Title: lldD (L-lactate dehydrogenase) in Escherichia coli

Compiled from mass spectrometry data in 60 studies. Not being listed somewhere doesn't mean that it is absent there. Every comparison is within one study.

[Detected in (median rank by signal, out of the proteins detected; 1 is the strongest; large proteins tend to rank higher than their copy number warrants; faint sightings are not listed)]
- cultured cells (Escherichia coli with Escherichia virus T7): #540 of 2700 (1 study)
- cultured cells (Escherichia coli with Piromyces finnis): #480 of 1600 (1 study)
- cultured cells: #540 of 1800 (47 studies, middle half 340 to 890)
- adhered cells: #520 of 950 (1 study)
- biofilm: #950 of 2100 (2 studies, 940 to 950)
- cultured cells (Escherichia coli with Escherichia phage hildybeyeler): #1100 of 2400 (1 study)

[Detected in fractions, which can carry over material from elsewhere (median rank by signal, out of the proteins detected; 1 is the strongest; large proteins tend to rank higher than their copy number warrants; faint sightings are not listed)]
- cultured cells, Tris/Triton X-100-soluble fraction: #40 of 820 (1 study)
- cultured cells, membrane vesicles, gradient fraction 4: #87 of 2000 (1 study)
- cultured cells, membrane vesicles, gradient fraction 5: #94 of 2000 (1 study)
- cultured cells, membrane vesicles, gradient fraction 3: #95 of 1600 (1 study)
- cultured cells, membrane vesicles, gradient fraction 6: #130 of 2000 (1 study)
- cultured cells, insoluble fraction: #140 of 1900 (1 study)
- cultured cells, membranes: #160 of 1600 (2 studies, 160 to 170)
- cultured cells, membrane vesicles, gradient fraction 7: #220 of 2000 (1 study)
- cultured cells, membrane vesicles, gradient fraction 8: #380 of 2000 (1 study)
- cultured cells, inclusion bodies: #340 of 1100 (1 study)

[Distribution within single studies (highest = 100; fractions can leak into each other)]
- fractions of cultured cells: membrane vesicles, gradient fraction 4 100, membrane vesicles, gradient fraction 3 87, membrane vesicles, gradient fraction 5 82, membrane vesicles, gradient fraction 6 62, down to membrane vesicles 26
- fractions of cultured cells: Tris/Triton X-100-soluble fraction 100, Tris/SDS-soluble fraction 5

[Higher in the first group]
- Escherichia coli MG1655 cells grown in LB; dnaKJ deletion vs wild type: 2.1-fold (n=2)
- Escherichia coli W3110 Δrha cells carrying a rhamnose-inducible expression vector, grown in LB; periplasmic hGH production (DsbA signal peptide) vs empty vector: 3.3-fold (n=3)
- Escherichia coli W3110 Δrha cells carrying a rhamnose-inducible expression vector, grown in LB; periplasmic hGH production (Hbp signal peptide) vs empty vector: 2.4-fold (n=3)
- Escherichia coli W3110 Δrha cells carrying a rhamnose-inducible expression vector, grown in LB; periplasmic hGH production (OmpA signal peptide) vs empty vector: 1.5-fold (n=3)
- uropathogenic Escherichia coli CFT073 cells grown in MOPS glucose minimal medium; aerobic vs anaerobic growth, wild type: 4-fold (n=3)
- Escherichia coli K-12 MG1655 cells grown in MOPS glucose minimal medium; aerobic vs anaerobic growth, wild type: 2.1-fold (n=3)
- Escherichia coli K-12 DH5α cells grown in M9LB medium; exponential phase vs lag phase: 3.2-fold (n=3)
- Escherichia coli BW25113 cells grown anaerobically in LB with nitrate; mnmA deletion vs wild type: 22-fold (n=3)
- Escherichia coli BW25113 cells grown anaerobically in LB with nitrate; 2,2'-dipyridyl (iron chelation) vs no chelator, in tusA deletion: quantified only in ΔtusA + dipyridyl (n=3)
- Escherichia coli K-12 MG1655 cultures in minimal medium; 0.95 mM glyphosate from start (chronic) vs vehicle control: 2.2-fold (n=3)
- Escherichia coli BLR(DE3) cells grown in Luria Bertani broth; stationary phase (22 h) vs exponential phase (3 h): 2.3-fold (n=5)
- Escherichia coli BW25113 cells grown in Mueller Hinton broth, stationary phase; tolC ybjP double deletion vs wild type, stationary phase: 1.9-fold (n=3)

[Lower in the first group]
- Escherichia coli K-12 cells; norvaline added vs no addition, editing-deficient IleRS with clpB deletion: 1.5-fold (n=4)
- Escherichia coli K-12 cells; norvaline added vs no addition, editing-deficient IleRS: 1.5-fold (n=4)
- Escherichia coli K-12 cells growing in LB; 90 min outgrowth vs stationary phase (0 min): 4.9-fold (n=2)
- extraintestinal pathogenic Escherichia coli strain UTI89 grown in LB to mid-log phase; miaA deletion vs wild type: 1.6-fold (n=3)
- Escherichia coli K-12 DH5α cells grown in M9LB medium; early stationary phase vs exponential phase: 2.3-fold (n=3)
- Escherichia coli ATCC 25922 grown to early stationary phase in Mueller-Hinton broth; nitroxoline-resistant mutant M1 vs wild type: 4.7-fold (n=4)
- Escherichia coli ATCC 25922 grown to early stationary phase in Mueller-Hinton broth; nitroxoline-resistant mutant M7 vs wild type: 5.3-fold (n=4)
- Escherichia coli ATCC 25922 grown to early stationary phase in Mueller-Hinton broth; nitroxoline-resistant mutant M10 vs wild type: 7.6-fold (n=4)
- Escherichia coli K-12 MG1655 cultures; lon E240K suppressor vs rnpA49 parent, both at 30 C: 2-fold (n=2)
- Escherichia coli K-12 MG1655 cultures; lon E240K suppressor vs rnpA49 parent, both at 40 C: 1.9-fold (n=2)
- Escherichia coli ATCC 25922 cells grown in LB to early stationary phase; corramycin (0.125x MIC) vs DMSO: 3.4-fold (n=4)
- soluble fraction of E. coli delta metC cells grown in minimal medium to stationary phase; Resc4 expression vs natural metC expression: 2-fold (n=3)

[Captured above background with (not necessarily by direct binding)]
- anti-FLAG pull-downs of peptidisc-reconstituted membrane proteome from Escherichia coli K-12 cells; SecY-SPA pull-down vs control pull-down: 2.3-fold (n=3)
- photoaffinity probe streptavidin pull-downs from Escherichia coli K-12 lysate; phosphohistidine analog probe pull-down vs methyl control probe pull-down: 3.3-fold (n=3)

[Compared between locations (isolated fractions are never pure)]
- Escherichia coli K-12 MG1655 cells grown in LB to early stationary phase; Tris/Triton X-100-soluble fraction vs Tris-soluble fraction: quantified only in Triton-soluble (n=3)
- Escherichia coli K-12 MG1655 cells grown in LB to early stationary phase; Tris/SDS-soluble fraction vs Tris-soluble fraction: quantified only in SDS-soluble (n=3)